Transmembrane protein 132B (Tmem132b), Rattus norvegicus [A0A0G2K3D9]

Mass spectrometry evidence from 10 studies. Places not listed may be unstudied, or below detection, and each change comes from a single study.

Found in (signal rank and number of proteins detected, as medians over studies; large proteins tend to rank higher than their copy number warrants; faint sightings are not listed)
- nucleus accumbens [no. 2200 of 5900 (2 studies, 1500 to 2800)]
- frontal cortex [no. 2600 of 5800 (2 studies, 2500 to 2800)]
- medial prefrontal cortex [no. 2400 of 4500 (1 study)]
- hippocampus [no. 3000 of 5200 (6 studies, 2500 to 5700)]

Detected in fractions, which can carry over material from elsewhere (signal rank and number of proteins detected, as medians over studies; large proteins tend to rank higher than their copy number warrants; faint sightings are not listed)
- cortical neurons, cell surface [no. 170 of 830 (1 study)]